VCAM1, Vascular cell adhesion molecule 1 in Macaca mulatta

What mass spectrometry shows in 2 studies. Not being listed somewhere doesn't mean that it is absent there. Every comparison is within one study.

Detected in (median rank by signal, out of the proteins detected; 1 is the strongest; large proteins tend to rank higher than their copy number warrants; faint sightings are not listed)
- cerebrospinal fluid — #320 of 750 (1 study)

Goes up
- albumin-depleted amniotic fluid from pregnant rhesus macaques | gestation day 110 vs day 85 | 1.6× (n=7)
- albumin-depleted amniotic fluid from pregnant rhesus macaques | gestation day 135 vs day 85 | 2.1× (n=7)